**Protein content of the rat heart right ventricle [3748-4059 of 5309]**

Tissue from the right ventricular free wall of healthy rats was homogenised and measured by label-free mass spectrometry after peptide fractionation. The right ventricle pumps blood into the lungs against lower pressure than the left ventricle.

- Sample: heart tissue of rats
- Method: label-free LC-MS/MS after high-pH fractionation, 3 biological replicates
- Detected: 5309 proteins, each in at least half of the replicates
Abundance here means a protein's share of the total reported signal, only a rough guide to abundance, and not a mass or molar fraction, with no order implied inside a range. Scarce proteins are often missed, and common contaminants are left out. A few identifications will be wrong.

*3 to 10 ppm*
Symbol	Protein
Abcb3	transporter 2, ATP-binding cassette, sub-family B (MDR/TAP)
Abcg3l3	ATP-binding cassette, subfamily G (WHITE), member 3-like 3
Abhd6	Monoacylglycerol lipase ABHD6
Acad11	Acyl-CoA dehydrogenase family member 11
Acat2l1	similar to Ab2-076
Acbd6	Acyl-CoA-binding domain-containing protein 6
Acot3	acyl-CoA thioesterase 3
Adar	adenosine deaminase, RNA-specific
Adck5	aarF domain containing kinase 5
Aebp1	Adipocyte enhancer-binding protein 1
Agpat5	1-acylglycerol-3-phosphate O-acyltransferase 5
Ahsp	alpha hemoglobin stabilizing protein
Anapc2	anaphase promoting complex subunit 2
Antxr2	anthrax toxin receptor 2
Ap3s2	adaptor-related protein complex 3, sigma 2 subunit
Aplp2	amyloid beta (A4) precursor-like protein 2
Apoc4	Apolipoprotein C-IV
Arhgap10	Rho GTPase activating protein 10
Arhgef2	Rho guanine nucleotide exchange factor 2
Arhgef6	Rac/Cdc42 guanine nucleotide exchange factor (GEF) 6
Arl15	ADP-ribosylation factor-like 15
Arl6ip1	ADP-ribosylation factor-like 6 interacting protein 1
Armcx3	Armadillo repeat-containing X-linked protein 3
Arpin	actin-related protein 2/3 complex inhibitor
Ascc1	activating signal cointegrator 1 complex subunit 1
Atg16l1	autophagy related 16-like 1 (S. cerevisiae)
Atg5	autophagy related 5
Atp23	XRCC6 binding protein 1
Atp2a1	ATPase, Ca++ transporting, cardiac muscle, fast twitch 1
Atp2a3	ATPase, Ca++ transporting, ubiquitous
Bax	Bcl2-associated X protein
Bcas2	breast carcinoma amplified sequence 2
Bcas3	breast carcinoma amplified sequence 3
Bin1	Myc box-dependent-interacting protein 1
C6	complement component 6
Calcoco1	Calcium-binding and coiled-coil domain-containing protein 1
Cbfb	core-binding factor, beta subunit
Ccdc124	coiled-coil domain containing 124
Ccdc50	coiled-coil domain containing 50
Cd200	Cd200 molecule
Cdc16	cell division cycle 16
Cdc23	cell division cycle 23
Cdc34	cell division cycle 34
Cdc73	cell division cycle 73
Cdipt	CDP-diacylglycerol--inositol 3-phosphatidyltransferase
Cdk4	cyclin-dependent kinase 4
Cep131	centrosomal protein 131
Chmp2b	charged multivesicular body protein 2B
Chmp6	charged multivesicular body protein 6
Chrm2	Muscarinic acetylcholine receptor M2
Clcc1	chloride channel CLIC-like 1
Clec2g	C-type lectin domain family 2, member G
Clip2	CAP-GLY domain containing linker protein 2
Cnpy3	canopy FGF signaling regulator 3
Cnst	consortin, connexin sorting protein
Cntnap1	Contactin-associated protein 1
Cog6	component of oligomeric golgi complex 6
Col4a2	collagen, type IV, alpha 2
Comtd1	catechol-O-methyltransferase domain containing 1
Cpe	carboxypeptidase E
Csnk1g3	casein kinase 1, gamma 3
Cstf2	cleavage stimulation factor, 3 pre-RNA subunit 2
Ctdsp1	CTD (carboxy-terminal domain, RNA polymerase II, polypeptide A) small phosphatase 1
Ctsz	Cathepsin Z
Cwc15	Spliceosome-associated protein CWC15 homolog
Cyp4f5	cytochrome P450, family 4, subfamily f, polypeptide 5
Ddx39a	DEAD (Asp-Glu-Ala-Asp) box polypeptide 39A
Ddx3x	DEAD (Asp-Glu-Ala-Asp) box helicase 3, X-linked
Ddx50	DEAD (Asp-Glu-Ala-Asp) box polypeptide 50
Dennd5a	DENN domain-containing protein 5A
Dgat1	diacylglycerol O-acyltransferase 1
Dhtkd1	dehydrogenase E1 and transketolase domain containing 1
Dnajb1	DnaJ (Hsp40) homolog, subfamily B, member 1
Dnajc28	DnaJ (Hsp40) homolog, subfamily C, member 28
Dnajc9	DnaJ (Hsp40) homolog, subfamily C, member 9
Dnm1	dynamin 1
Dnph1	5-hydroxymethyl-dUMP N-hydrolase
Dohh	deoxyhypusine hydroxylase/monooxygenase
Dpep1	Dipeptidase 1
Dpf2	D4, zinc and double PHD fingers family 2
Dpysl5	Dihydropyrimidinase-related protein 5
Dtd1	D-tyrosyl-tRNA deacylase 1
Dtx3l	deltex 3 like, E3 ubiquitin ligase
Ears2	glutamyl-tRNA synthetase 2, mitochondrial
Ednra	endothelin receptor type A
Efhd1	EF-hand domain family, member D1
Eif2c1	argonaute RISC catalytic component 1
Eif2d	Eukaryotic translation initiation factor 2D
Endod1	endonuclease domain containing 1
ENSRNOG00000004787	Uncharacterized protein
ENSRNOG00000048324	LPS-responsive vesicle trafficking, beach and anchor containing
ENSRNOG00000049614	inter-alpha (globulin) inhibitor H5
ENSRNOG00000050560	polymerase (RNA) II (DNA directed) polypeptide I
Eps8	epidermal growth factor receptor pathway substrate 8
Evl	Enah/Vasp-like
Exoc1	exocyst complex component 1
F5	coagulation factor V (proaccelerin, labile factor)
FAM120C	family with sequence similarity 120C
Fam63b	family with sequence similarity 63, member B
Farp1	FERM, ARHGEF and pleckstrin domain-containing protein 1
Fastk	Fas-activated serine/threonine kinase
Fbxo22	F-box protein 22
Fbxo3	F-box only protein 3
Fbxo7	F-box only protein 7
Fcgrt	Fc fragment of IgG, receptor, transporter, alpha
Fcho2	FCH domain only 2
Fto	Alpha-ketoglutarate-dependent dioxygenase FTO
Fut11	GDP-fucose protein O-fucosyltransferase 4
Gabarap	GABA(A) receptor-associated protein
Gabpa	GA binding protein transcription factor, alpha subunit
Ganc	glucosidase, alpha
Gcc2	GRIP and coiled-coil domain containing 2
Gde1	glycerophosphodiester phosphodiesterase 1
Gfpt1	glutamine fructose-6-phosphate transaminase 1
Gid8	GID complex subunit 8
Gls2	glutaminase 2 (liver, mitochondrial)
Gna12	Guanine nucleotide-binding protein subunit alpha-12
Gnpat	Dihydroxyacetone phosphate acyltransferase
Golim4	golgi integral membrane protein 4
Golph3	golgi phosphoprotein 3 (coat-protein)
Gpaa1	glycosylphosphatidylinositol anchor attachment 1
Gpc6	similar to Glypican-6 precursor
Grwd1	glutamate-rich WD repeat containing 1
Gstt3	glutathione S-transferase, theta 3
Haao	3-hydroxyanthranilate 3,4-dioxygenase
Hdac6	histone deacetylase 6
Hectd4	HECT domain containing E3 ubiquitin protein ligase 4
Hif1an	hypoxia-inducible factor 1, alpha subunit inhibitor
Homer3	homer homolog 3 (Drosophila)
Htatsf1	HIV-1 Tat specific factor 1
Ifit2	interferon-induced protein with tetratricopeptide repeats 2
Impdh1	IMP (inosine 5-monophosphate) dehydrogenase 1
Inpp5f	inositol polyphosphate-5-phosphatase F
Inpp5k	inositol polyphosphate-5-phosphatase K
Irf2bpl	interferon regulatory factor 2 binding protein-like
Irgm	Immunity-related GTPase family M protein
Itm2c	Integral membrane protein 2C
Jam3	Junctional adhesion molecule C
Kcnj5	G protein-activated inward rectifier potassium channel 4
Kif21a	kinesin family member 21A
Kpna6	karyopherin alpha 6 (importin alpha 7)
L1cam	L1 cell adhesion molecule
Larp4b	La ribonucleoprotein domain family, member 4B
Lclat1	lysocardiolipin acyltransferase 1
Lims2	LIM and senescent cell antigen like domains 2
Lmf2	lipase maturation factor 2
LOC291543	similar to glyceraldehyde-3-phosphate dehydrogenase
LOC681367	hypothetical protein LOC681367
Lpgat1	lysophosphatidylglycerol acyltransferase 1
Lrrc40	leucine rich repeat containing 40
Lrrfip1	leucine rich repeat (in FLII) interacting protein 1
Lsm14b	LSM14B, SCD6 homolog B (S. cerevisiae)
Luzp1	leucine zipper protein 1
Maea	macrophage erythroblast attacher
Magi1	membrane associated guanylate kinase, WW and PDZ domain containing 1
Man2a1	Alpha-mannosidase 2
Man2a2	mannosidase, alpha, class 2A, member 2
Man2b1	mannosidase, alpha, class 2B, member 1
Mapk8ip3	mitogen-activated protein kinase 8 interacting protein 3
Masp1	mannan-binding lectin serine peptidase 1
Mcrip1	family with sequence similarity 195, member B
Mcrip2	family with sequence similarity 195, member A
Mcur1	mitochondrial calcium uniporter regulator 1
Mef2d	myocyte enhancer factor 2D
Mettl26	Methyltransferase-like 26
Mfap2	microfibrillar-associated protein 2
Mical1	[F-actin]-monooxygenase MICAL1
Mien1	migration and invasion enhancer 1
Mif4gd	MIF4G domain containing
Mindy1	Ubiquitin carboxyl-terminal hydrolase MINDY-1
Mmrn1	multimerin 1
Mrpl33	mitochondrial ribosomal protein L33
Mrpl51	mitochondrial ribosomal protein L51
Mrps12	mitochondrial ribosomal protein S12
Mt-cyb	Cytochrome b
Mthfs	5,10-methenyltetrahydrofolate synthetase (5-formyltetrahydrofolate cyclo-ligase)
Myl12b	myosin, light chain 12B, regulatory
Naalad2	N-acetylated alpha-linked acidic dipeptidase 2
Nbeal1	neurobeachin-like 1
Ncoa5	nuclear receptor coactivator 5
Ncs1	neuronal calcium sensor 1
Necap1	NECAP endocytosis associated 1
Nif3l1	NIF3 NGG1 interacting factor 3-like 1 (S. cerevisiae)
Nup37	nucleoporin 37
Nup43	nucleoporin 43
Otulin	OTU deubiquitinase with linear linkage specificity
Parl	presenilin associated, rhomboid-like
Parp12	poly (ADP-ribose) polymerase family, member 12
Parp4	poly (ADP-ribose) polymerase family, member 4
Parp9	poly (ADP-ribose) polymerase family, member 9
Pcdh7	protocadherin 7
Pcid2	PCI domain containing 2
Pde4a	phosphodiesterase 4A, cAMP-specific
Pde6d	phosphodiesterase 6D, cGMP-specific, rod, delta
Pdlim7	PDZ and LIM domain 7
Pet100	PET100 homolog (S. cerevisiae)
Pex3	peroxisomal biogenesis factor 3
Pgm2l1	phosphoglucomutase 2-like 1
Pgs1	phosphatidylglycerophosphate synthase 1
Phf24	similar to mKIAA1045 protein
Phf5a	PHD finger protein 5A
Pigk	phosphatidylinositol glycan anchor biosynthesis, class K
Pigt	phosphatidylinositol glycan anchor biosynthesis, class T
Pik3c3	phosphatidylinositol 3-kinase, catalytic subunit type 3
Pkig	protein kinase (cAMP-dependent, catalytic) inhibitor gamma
Plbd2	phospholipase B domain containing 2
Plgrkt	Plasminogen receptor (KT)
Plpp7	Inactive phospholipid phosphatase 7
Plxna4	plexin A4, A
Pofut1	GDP-fucose protein O-fucosyltransferase 1
Polr2c	polymerase (RNA) II (DNA directed) polypeptide C
Polr2d	polymerase (RNA) II (DNA directed) polypeptide D
Ppp2r2d	protein phosphatase 2, regulatory subunit B, delta
Prkar2b	cAMP-dependent protein kinase type II-beta regulatory subunit
Prpf3	pre-mRNA processing factor 3
Psmb9	proteasome (prosome, macropain) subunit, beta type, 9
Ptar1	protein prenyltransferase alpha subunit repeat containing 1
Pycs	aldehyde dehydrogenase 18 family, member A1
Rab4b	Ras-related protein Rab-4B
Ranbp10	RAN binding protein 10
Rarres2	retinoic acid receptor responder (tazarotene induced) 2
Rbm12	RNA binding motif protein 12
Rbmxl1	RNA binding motif protein, X-linked-like 1B
Rbsn	zinc finger, FYVE domain containing 20
Rcc1l	Williams-Beuren syndrome chromosome region 16
rCG_29880	chromatin target of PRMT1
Rer1	retention in endoplasmic reticulum sorting receptor 1
RGD1307929	similar to CG14967-PA
RGD1564804	similar to chromosome 1 open reading frame 50
Rhag	Rh-associated glycoprotein
Rhob	ras homolog family member B
Ric8a	Chaperone Ric-8A
Rictor	RPTOR independent companion of MTOR, complex 2
Rnf213	ring finger protein 213
Rpa1	replication protein A1
Rpap3	RNA polymerase II associated protein 3
RPB17	polymerase (RNA) II (DNA directed) polypeptide H
Rsl1d1l1	Uncharacterized protein
RT1-Da	RT1 class II, locus Da
Rwdd4	RWD domain-containing protein 4
Sbf1	SET binding factor 1
Scai	suppressor of cancer cell invasion
Scyl1	N-terminal kinase-like protein
Sdf2l1	stromal cell-derived factor 2-like 1
Sdhaf1	Succinate dehydrogenase assembly factor 1, mitochondrial
Sec61a2	Sec61 alpha 2 subunit (S. cerevisiae)
Sema3c	sema domain, immunoglobulin domain (Ig), short basic domain, secreted, (semaphorin) 3C
Sephs2	selenophosphate synthetase 2
Serpine2	serpin peptidase inhibitor, clade E (nexin, plasminogen activator inhibitor type 1), member 2
Setd7	SET domain containing (lysine methyltransferase) 7
Sf3b4	splicing factor 3b, subunit 4
Sf3b5	splicing factor 3b, subunit 5
Sin3a	SIN3 transcription regulator family member A
Slc25a15	Mitochondrial ornithine transporter 1
Slc25a25	solute carrier family 25 (mitochondrial carrier, phosphate carrier), member 25
Slc25a29	solute carrier family 25 (mitochondrial carnitine/acylcarnitine carrier), member 29
Slc25a32	solute carrier family 25 (mitochondrial folate carrier) , member 32
Slc25a35	solute carrier family 25, member 35
Slc28a2	solute carrier family 28 (concentrative nucleoside transporter), member 2
Smad4	SMAD family member 4
Smarca2	SWI/SNF related, matrix associated, actin dependent regulator of chromatin, subfamily a, member 2
Smarca5	SWI/SNF related, matrix associated, actin dependent regulator of chromatin, subfamily a, member 5
Smarcd3	SWI/SNF related, matrix associated, actin dependent regulator of chromatin, subfamily d, member 3
Smarce1	SWI/SNF-related matrix-associated actin-dependent regulator of chromatin subfamily E member 1
Smchd1	structural maintenance of chromosomes flexible hinge domain containing 1
Snapin	SNAP-associated protein
Spag7	sperm associated antigen 7
Sra1	steroid receptor RNA activator 1
Srp19	signal recognition particle 19
St3gal5	Lactosylceramide alpha-2,3-sialyltransferase
Stab1	stabilin 1
Stard7	StAR-related lipid transfer (START) domain containing 7
Steap3	STEAP family member 3, metalloreductase
Supt6h	suppressor of Ty 6 homolog (S. cerevisiae)
Tab1	TGF-beta activated kinase 1/MAP3K7 binding protein 1
Tacc1	transforming, acidic coiled-coil containing protein 1
Tbl1x	transducin (beta)-like 1 X-linked
Tcf4	transcription factor 4
Tcn2	transcobalamin 2
Tcp11l2	T-complex protein 11-like protein 2
Tmcc3	transmembrane and coiled-coil domain family 3
Tmem14c	transmembrane protein 14C
Tmem2	transmembrane protein 2
Tmf1	TATA element modulatory factor 1
Tmtc3	transmembrane and tetratricopeptide repeat containing 3
Tomm6	translocase of outer mitochondrial membrane 6 homolog (yeast)
Tpd52	tumor protein D52
Tpk1	thiamin pyrophosphokinase 1
Trappc1	Trafficking protein particle complex subunit 1
Trappc2l	Trafficking protein particle complex subunit 2-like protein
Ttgn1	Trans-Golgi network integral membrane protein TGN38
Tuba1c	tubulin alpha-1C chain-like
Tubb6	tubulin, beta 6 class V
Tubg1	Tubulin gamma-1 chain
Ube2f	NEDD8-conjugating enzyme UBE2F
Vamp8	vesicle-associated membrane protein 8
Vps33a	vacuolar protein sorting 33 homolog A (S. cerevisiae)
Vps37b	vacuolar protein sorting 37 homolog B (S. cerevisiae)
Vps39	vacuolar protein sorting 39 homolog (S. cerevisiae)
Vps53	vacuolar protein sorting 53 homolog (S. cerevisiae)
Vps8	vacuolar protein sorting 8 homolog (S. cerevisiae)
Vta1	vesicle (multivesicular body) trafficking 1
Wdr11	WD repeat domain 11
Wls	Protein wntless homolog
Xrn2	5-3 exoribonuclease 2
Yif1b	Yip1 interacting factor homolog B (S. cerevisiae)
Yipf3	Protein YIPF3
Yod1	Ubiquitin thioesterase OTU1
Zc3hav1	zinc finger CCCH type, antiviral 1
Zer1	zyg-11 related, cell cycle regulator
Zfpl1	zinc finger protein-like 1
Zfyve16	zinc finger, FYVE domain containing 16